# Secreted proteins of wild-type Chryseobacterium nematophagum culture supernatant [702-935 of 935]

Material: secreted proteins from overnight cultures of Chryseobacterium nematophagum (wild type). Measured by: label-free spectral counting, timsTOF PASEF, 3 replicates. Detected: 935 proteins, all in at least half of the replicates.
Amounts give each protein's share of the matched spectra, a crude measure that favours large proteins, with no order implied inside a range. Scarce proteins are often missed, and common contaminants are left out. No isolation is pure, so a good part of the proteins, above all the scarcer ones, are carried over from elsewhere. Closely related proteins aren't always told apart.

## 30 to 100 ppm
{"Symbol": "accD", "Protein name": "Acetyl-coenzyme A carboxylase carboxyl transferase subunit beta"}
{"Symbol": "argS", "Protein name": "Arginine--tRNA ligase"}
{"Symbol": "aspA", "Protein name": "Aspartate ammonia-lyase"}
{"Symbol": "carB", "Protein name": "Carbamoyl phosphate synthase large chain"}
{"Symbol": "clpB", "Protein name": "Chaperone protein ClpB"}
{"Symbol": "clpX", "Protein name": "ATP-dependent Clp protease ATP-binding subunit ClpX"}
{"Symbol": "cphA", "Protein name": "Cyanophycin synthetase"}
{"Symbol": "cysS", "Protein name": "Cysteine--tRNA ligase"}
{"Symbol": "D1631_00435", "Protein name": "DUF1016 domain-containing protein"}
{"Symbol": "D1631_00805", "Protein name": "1,2-phenylacetyl-CoA epoxidase subunit B"}
{"Symbol": "D1631_00950", "Protein name": "DUF4254 domain-containing protein"}
{"Symbol": "D1631_01445", "Protein name": "Tetratricopeptide repeat protein"}
{"Symbol": "D1631_01595", "Protein name": "N-acetylmuramoyl-L-alanine amidase"}
{"Symbol": "D1631_01655", "Protein name": "Peptidase domain-containing ABC transporter"}
{"Symbol": "D1631_02180", "Protein name": "TonB-dependent receptor"}
{"Symbol": "D1631_02585", "Protein name": "Peptidoglycan glycosyltransferase"}
{"Symbol": "D1631_02610", "Protein name": "4Fe-4S dicluster domain-containing protein"}
{"Symbol": "D1631_02785", "Protein name": "Uncharacterized protein"}
{"Symbol": "D1631_02955", "Protein name": "Uncharacterized protein"}
{"Symbol": "D1631_03025", "Protein name": "SufE family protein"}
{"Symbol": "D1631_03310", "Protein name": "3-deoxy-D-manno-octulosonate 8-phosphate phosphatase"}
{"Symbol": "D1631_03490", "Protein name": "T9SS C-terminal target domain-containing protein"}
{"Symbol": "D1631_03930", "Protein name": "tRNA-(Ms[2]io[6]A)-hydroxylase"}
{"Symbol": "D1631_04330", "Protein name": "Periplasmic chaperone PpiD"}
{"Symbol": "D1631_04445", "Protein name": "TonB-dependent receptor"}
{"Symbol": "D1631_05110", "Protein name": "DUF3822 family protein"}
{"Symbol": "D1631_05750", "Protein name": "ABC transporter ATP-binding protein"}
{"Symbol": "D1631_05975", "Protein name": "Putative auto-transporter adhesin head GIN domain-containing protein"}
{"Symbol": "D1631_06110", "Protein name": "RagB/SusD family nutrient uptake outer membrane protein"}
{"Symbol": "D1631_06150", "Protein name": "Tagaturonate reductase"}
{"Symbol": "D1631_06495", "Protein name": "DUF3109 family protein"}
{"Symbol": "D1631_06595", "Protein name": "HU family DNA-binding protein"}
{"Symbol": "D1631_07655", "Protein name": "Type VI secretion system needle protein Hcp"}
{"Symbol": "D1631_07950", "Protein name": "MoxR family ATPase"}
{"Symbol": "D1631_10210", "Protein name": "Enoyl-[acyl-carrier-protein] reductase"}
{"Symbol": "D1631_10265", "Protein name": "Hydrolase"}
{"Symbol": "D1631_10485", "Protein name": "Phosphohydrolase"}
{"Symbol": "D1631_10905", "Protein name": "Nicotinamidase"}
{"Symbol": "D1631_11305", "Protein name": "3-deoxy-8-phosphooctulonate synthase"}
{"Symbol": "D1631_11545", "Protein name": "Proline dehydrogenase"}
{"Symbol": "D1631_11595", "Protein name": "Bifunctional nuclease family protein"}
{"Symbol": "D1631_11650", "Protein name": "ATP-dependent Clp protease adaptor ClpS"}
{"Symbol": "D1631_12490", "Protein name": "N-acetyltransferase"}
{"Symbol": "D1631_12675", "Protein name": "Arsenate reductase (Glutaredoxin)"}
{"Symbol": "D1631_12680", "Protein name": "Deoxynucleoside kinase"}
{"Symbol": "D1631_12930", "Protein name": "CoA transferase subunit B"}
{"Symbol": "D1631_12955", "Protein name": "T9SS C-terminal target domain-containing protein"}
{"Symbol": "D1631_13370", "Protein name": "GEVED domain-containing protein"}
{"Symbol": "D1631_13490", "Protein name": "Uncharacterized protein"}
{"Symbol": "D1631_13720", "Protein name": "Cold shock domain-containing protein"}
{"Symbol": "D1631_14760", "Protein name": "DUF47 domain-containing protein"}
{"Symbol": "D1631_14985", "Protein name": "PKD domain-containing protein"}
{"Symbol": "D1631_15265", "Protein name": "Uncharacterized protein"}
{"Symbol": "D1631_15290", "Protein name": "DUF3108 domain-containing protein"}
{"Symbol": "D1631_15360", "Protein name": "NADPH-dependent oxidoreductase"}
{"Symbol": "D1631_16095", "Protein name": "Gamma carbonic anhydrase family protein"}
{"Symbol": "D1631_16330", "Protein name": "Uncharacterized protein"}
{"Symbol": "D1631_16505", "Protein name": "Uncharacterized protein"}
{"Symbol": "D1631_17455", "Protein name": "TlpA family protein disulfide reductase"}
{"Symbol": "D1631_17490", "Protein name": "DUF2480 family protein"}
{"Symbol": "D1631_17605", "Protein name": "Biopolymer transporter ExbD"}
{"Symbol": "D1632_00045", "Protein name": "DUF1801 domain-containing protein"}
{"Symbol": "D1632_00280", "Protein name": "Uncharacterized protein"}
{"Symbol": "D1632_00745", "Protein name": "Acyl carrier protein"}
{"Symbol": "D1632_00770", "Protein name": "DUF4292 domain-containing protein"}
{"Symbol": "D1632_00775", "Protein name": "3-hydroxyacyl-ACP dehydratase"}
{"Symbol": "D1632_01165", "Protein name": "DUF4251 domain-containing protein"}
{"Symbol": "D1632_01315", "Protein name": "Tetratricopeptide repeat protein"}
{"Symbol": "D1632_01495", "Protein name": "TonB-dependent receptor"}
{"Symbol": "D1632_01610", "Protein name": "ROK family protein"}
{"Symbol": "D1632_01880", "Protein name": "Uncharacterized protein"}
{"Symbol": "D1632_01955", "Protein name": "Carboxypeptidase regulatory-like domain-containing protein"}
{"Symbol": "D1632_02065", "Protein name": "DUF2520 domain-containing protein"}
{"Symbol": "D1632_02080", "Protein name": "Tetratricopeptide repeat protein"}
{"Symbol": "D1632_02295", "Protein name": "T9SS C-terminal target domain-containing protein"}
{"Symbol": "D1632_02405", "Protein name": "WG repeat-containing protein"}
{"Symbol": "D1632_02450", "Protein name": "Uncharacterized protein"}
{"Symbol": "D1632_02555", "Protein name": "Hydroxymethylglutaryl-CoA lyase"}
{"Symbol": "D1632_02560", "Protein name": "Sulfurtransferase"}
{"Symbol": "D1632_02880", "Protein name": "Beta-lactamase"}
{"Symbol": "D1632_03045", "Protein name": "TonB-dependent receptor"}
{"Symbol": "D1632_03440", "Protein name": "Class I SAM-dependent methyltransferase"}
{"Symbol": "D1632_03450", "Protein name": "Acyl carrier protein"}
{"Symbol": "D1632_03680", "Protein name": "YHS domain-containing protein"}
{"Symbol": "D1632_03920", "Protein name": "Glycerol-3-phosphate dehydrogenase/oxidase"}
{"Symbol": "D1632_04190", "Protein name": "GNAT family N-acetyltransferase"}
{"Symbol": "D1632_04220", "Protein name": "MoxR family ATPase"}
{"Symbol": "D1632_04230", "Protein name": "OsmC family peroxiredoxin"}
{"Symbol": "D1632_04405", "Protein name": "Uncharacterized protein"}
{"Symbol": "D1632_04435", "Protein name": "DUF4292 domain-containing protein"}
{"Symbol": "D1632_04455", "Protein name": "SDR family oxidoreductase"}
{"Symbol": "D1632_04485", "Protein name": "Endonuclease/exonuclease/phosphatase family protein"}
{"Symbol": "D1632_04505", "Protein name": "M1 family peptidase"}
{"Symbol": "D1632_04555", "Protein name": "Phenylacetate-CoA oxygenase"}
{"Symbol": "D1632_04635", "Protein name": "Class I SAM-dependent methyltransferase"}
{"Symbol": "D1632_05080", "Protein name": "Dihydrofolate reductase"}
{"Symbol": "D1632_05255", "Protein name": "Fe-S-binding domain-containing protein"}
{"Symbol": "D1632_05780", "Protein name": "prolyl oligopeptidase"}
{"Symbol": "D1632_06065", "Protein name": "Peptidase C1A papain C-terminal domain-containing protein"}
{"Symbol": "D1632_06075", "Protein name": "Protein glutaminase domain-containing protein"}
{"Symbol": "D1632_06140", "Protein name": "Fibrobacter succinogenes major paralogous domain-containing protein"}
{"Symbol": "D1632_06270", "Protein name": "SRPBCC domain-containing protein"}
{"Symbol": "D1632_06435", "Protein name": "DUF4241 domain-containing protein"}
{"Symbol": "D1632_06535", "Protein name": "ATP-grasp domain-containing protein"}
{"Symbol": "D1632_06760", "Protein name": "UDP-3-O-(3-hydroxymyristoyl)glucosamine N-acyltransferase"}
{"Symbol": "D1632_07040", "Protein name": "Thioredoxin family protein"}
{"Symbol": "D1632_07210", "Protein name": "GNAT family N-acetyltransferase"}
{"Symbol": "D1632_07395", "Protein name": "Hydroxymethylglutaryl-CoA synthase family protein"}
{"Symbol": "D1632_07630", "Protein name": "DinB family protein"}
{"Symbol": "D1632_07945", "Protein name": "Catalase"}
{"Symbol": "D1632_08235", "Protein name": "histidine kinase"}
{"Symbol": "D1632_08355", "Protein name": "Lipoprotein"}
{"Symbol": "D1632_08370", "Protein name": "N-acetyltransferase"}
{"Symbol": "D1632_08580", "Protein name": "Lipoprotein"}
{"Symbol": "D1632_08675", "Protein name": "Ecotin"}
{"Symbol": "D1632_08685", "Protein name": "DUF2314 domain-containing protein"}
{"Symbol": "D1632_08690", "Protein name": "Uncharacterized protein"}
{"Symbol": "D1632_08865", "Protein name": "VOC family protein"}
{"Symbol": "D1632_08930", "Protein name": "T9SS C-terminal target domain-containing protein"}
{"Symbol": "D1632_08965", "Protein name": "Ketoacyl-ACP synthase III"}
{"Symbol": "D1632_09035", "Protein name": "DUF1795 domain-containing protein"}
{"Symbol": "D1632_09045", "Protein name": "Phosphoheptose isomerase"}
{"Symbol": "D1632_09080", "Protein name": "Molybdopterin-binding protein"}
{"Symbol": "D1632_09125", "Protein name": "DUF2891 domain-containing protein"}
{"Symbol": "D1632_09170", "Protein name": "SnoaL-like domain-containing protein"}
{"Symbol": "D1632_09265", "Protein name": "Iron-containing alcohol dehydrogenase"}
{"Symbol": "D1632_09440", "Protein name": "Porin"}
{"Symbol": "D1632_09925", "Protein name": "Thioredoxin"}
{"Symbol": "D1632_09935", "Protein name": "Aminotransferase"}
{"Symbol": "D1632_10105", "Protein name": "Pyridoxal phosphate homeostasis protein"}
{"Symbol": "D1632_10205", "Protein name": "Peptidase M28"}
{"Symbol": "D1632_10430", "Protein name": "Acyl-CoA dehydrogenase"}
{"Symbol": "D1632_10575", "Protein name": "Transcriptional regulator"}
{"Symbol": "D1632_10885", "Protein name": "Extracellular endo-alpha-(1->5)-L-arabinanase C-terminal domain-containing protein"}
{"Symbol": "D1632_10915", "Protein name": "DUF3473 domain-containing protein"}
{"Symbol": "D1632_11160", "Protein name": "Crp/Fnr family transcriptional regulator"}
{"Symbol": "D1632_11195", "Protein name": "General stress protein"}
{"Symbol": "D1632_11235", "Protein name": "Alpha/beta hydrolase"}
{"Symbol": "D1632_11250", "Protein name": "Alcaligin biosynthesis protein"}
{"Symbol": "D1632_11510", "Protein name": "Uncharacterized protein"}
{"Symbol": "D1632_11530", "Protein name": "Amino acid adenylation domain-containing protein"}
{"Symbol": "D1632_11550", "Protein name": "T9SS C-terminal target domain-containing protein"}
{"Symbol": "D1632_11700", "Protein name": "Polyketide cyclase"}
{"Symbol": "D1632_12140", "Protein name": "Protein glutaminase domain-containing protein"}
{"Symbol": "D1632_12145", "Protein name": "RNA-binding protein"}
{"Symbol": "D1632_12165", "Protein name": "KpsF/GutQ family sugar-phosphate isomerase"}
{"Symbol": "D1632_12175", "Protein name": "M1 family peptidase"}
{"Symbol": "D1632_12225", "Protein name": "Uncharacterized protein"}
{"Symbol": "D1632_12230", "Protein name": "GLPGLI family protein"}
{"Symbol": "D1632_12425", "Protein name": "Carboxypeptidase Q"}
{"Symbol": "D1632_12785", "Protein name": "SRPBCC domain-containing protein"}
{"Symbol": "D1632_12935", "Protein name": "3-hydroxybutyryl-CoA dehydrogenase"}
{"Symbol": "D1632_12965", "Protein name": "Uncharacterized protein"}
{"Symbol": "D1632_13135", "Protein name": "Hemin ABC transporter substrate-binding protein"}
{"Symbol": "D1632_13275", "Protein name": "Glycosylasparaginase"}
{"Symbol": "D1632_13515", "Protein name": "Lrp/AsnC family transcriptional regulator"}
{"Symbol": "D1632_13980", "Protein name": "Type III effector"}
{"Symbol": "D1632_14025", "Protein name": "GEVED domain-containing protein"}
{"Symbol": "D1632_14435", "Protein name": "Carrier domain-containing protein"}
{"Symbol": "D1632_14630", "Protein name": "ParB/RepB/Spo0J family partition protein"}
{"Symbol": "D1632_14695", "Protein name": "DUF6438 domain-containing protein"}
{"Symbol": "D1632_14985", "Protein name": "Peptidoglycan synthetase"}
{"Symbol": "D1632_15060", "Protein name": "Thiol:disulfide interchange protein"}
{"Symbol": "D1632_15070", "Protein name": "Homogentisate 1,2-dioxygenase"}
{"Symbol": "D1632_15525", "Protein name": "Uncharacterized protein"}
{"Symbol": "D1632_15620", "Protein name": "Nuclear transport factor 2 family protein"}
{"Symbol": "D1632_15650", "Protein name": "TolC family protein"}
{"Symbol": "D1632_15690", "Protein name": "Gliding motility protein GldM"}
{"Symbol": "D1632_15805", "Protein name": "DUF255 domain-containing protein"}
{"Symbol": "D1632_15835", "Protein name": "Bifunctional NAD pyrophosphatase/5'-nucleotidase"}
{"Symbol": "D1632_16585", "Protein name": "T9SS C-terminal target domain-containing protein"}
{"Symbol": "D1632_16650", "Protein name": "Aminopeptidase"}
{"Symbol": "D1632_16705", "Protein name": "ABC transporter ATP-binding protein"}
{"Symbol": "D1632_16765", "Protein name": "3-hydroxy-3-methylglutaryl coenzyme A reductase"}
{"Symbol": "D1632_17040", "Protein name": "DUF3575 domain-containing protein"}
{"Symbol": "D1632_17145", "Protein name": "YceI family protein"}
{"Symbol": "D1632_17230", "Protein name": "Efflux RND transporter periplasmic adaptor subunit"}
{"Symbol": "D1632_17455", "Protein name": "Lipoprotein"}
{"Symbol": "D1632_17675", "Protein name": "Protein-disulfide reductase"}
{"Symbol": "D1632_17695", "Protein name": "T9SS C-terminal target domain-containing protein"}
{"Symbol": "D1632_17780", "Protein name": "Cell division ATP-binding protein FtsE"}
{"Symbol": "D1632_17930", "Protein name": "Competence protein ComL"}
{"Symbol": "D1632_18035", "Protein name": "Glucose-1-phosphate thymidylyltransferase"}
{"Symbol": "D1632_18085", "Protein name": "Uncharacterized protein"}
{"Symbol": "D1632_18090", "Protein name": "DUF4402 domain-containing protein"}
{"Symbol": "dapB", "Protein name": "4-hydroxy-tetrahydrodipicolinate reductase"}
{"Symbol": "def", "Protein name": "Peptide deformylase-like"}
{"Symbol": "dnaB", "Protein name": "Replicative DNA helicase"}
{"Symbol": "dnaG", "Protein name": "DNA primase"}
{"Symbol": "fabZ", "Protein name": "Multifunctional fusion protein"}
{"Symbol": "ffh", "Protein name": "Signal recognition particle protein"}
{"Symbol": "fsa", "Protein name": "Probable transaldolase"}
{"Symbol": "ftsA", "Protein name": "Cell division protein FtsA"}
{"Symbol": "ftsZ", "Protein name": "Cell division protein FtsZ"}
{"Symbol": "glgP", "Protein name": "Alpha-glucan family phosphorylase"}
{"Symbol": "glyQS", "Protein name": "Glycine--tRNA ligase"}
{"Symbol": "gmk", "Protein name": "Guanylate kinase"}
{"Symbol": "gyrA", "Protein name": "DNA gyrase subunit A"}
{"Symbol": "gyrB", "Protein name": "DNA gyrase subunit B"}
{"Symbol": "hisH", "Protein name": "Imidazole glycerol phosphate synthase subunit HisH"}
{"Symbol": "kbl", "Protein name": "2-amino-3-ketobutyrate coenzyme A ligase"}
{"Symbol": "lepA", "Protein name": "Elongation factor 4"}
{"Symbol": "lon", "Protein name": "Lon protease"}
{"Symbol": "menB", "Protein name": "1,4-dihydroxy-2-naphthoyl-CoA synthase"}
{"Symbol": "menD", "Protein name": "2-succinyl-5-enolpyruvyl-6-hydroxy-3-cyclohexene-1-carboxylate synthase"}
{"Symbol": "msrA", "Protein name": "Peptide methionine sulfoxide reductase MsrA"}
{"Symbol": "murE", "Protein name": "UDP-N-acetylmuramoyl-L-alanyl-D-glutamate--2,6-diaminopimelate ligase"}
{"Symbol": "paaI", "Protein name": "Phenylacetate-CoA oxygenase subunit PaaI"}
{"Symbol": "panC", "Protein name": "Pantothenate synthetase"}
{"Symbol": "pcaF", "Protein name": "Beta-ketoadipyl-CoA thiolase"}
{"Symbol": "pdxA", "Protein name": "4-hydroxythreonine-4-phosphate dehydrogenase PdxA"}
{"Symbol": "pdxJ", "Protein name": "Pyridoxine 5'-phosphate synthase"}
{"Symbol": "prfA", "Protein name": "Peptide chain release factor 1"}
{"Symbol": "pth", "Protein name": "Peptidyl-tRNA hydrolase"}
{"Symbol": "purK", "Protein name": "N5-carboxyaminoimidazole ribonucleotide synthase"}
{"Symbol": "pyrH", "Protein name": "Uridylate kinase"}
{"Symbol": "queE", "Protein name": "7-carboxy-7-deazaguanine synthase"}
{"Symbol": "rho", "Protein name": "Transcription termination factor Rho"}
{"Symbol": "rimO", "Protein name": "Ribosomal protein uS12 methylthiotransferase RimO"}
{"Symbol": "rpe", "Protein name": "Ribulose-phosphate 3-epimerase"}
{"Symbol": "rplB", "Protein name": "Large ribosomal subunit protein uL2"}
{"Symbol": "rplE", "Protein name": "Large ribosomal subunit protein uL5"}
{"Symbol": "rplK", "Protein name": "Large ribosomal subunit protein uL11"}
{"Symbol": "rplR", "Protein name": "Large ribosomal subunit protein uL18"}
{"Symbol": "rplY", "Protein name": "Large ribosomal subunit protein bL25"}
{"Symbol": "rpmE2", "Protein name": "Large ribosomal subunit protein bL31B"}
{"Symbol": "rpsE", "Protein name": "Small ribosomal subunit protein uS5"}
{"Symbol": "rpsF", "Protein name": "Small ribosomal subunit protein bS6"}
{"Symbol": "rpsH", "Protein name": "Small ribosomal subunit protein uS8"}
{"Symbol": "rpsM", "Protein name": "Small ribosomal subunit protein uS13"}
{"Symbol": "sufD", "Protein name": "Fe-S cluster assembly protein SufD"}
{"Symbol": "surE", "Protein name": "5'-nucleotidase SurE"}
{"Symbol": "thyA", "Protein name": "Thymidylate synthase"}
{"Symbol": "trpS", "Protein name": "Tryptophan--tRNA ligase"}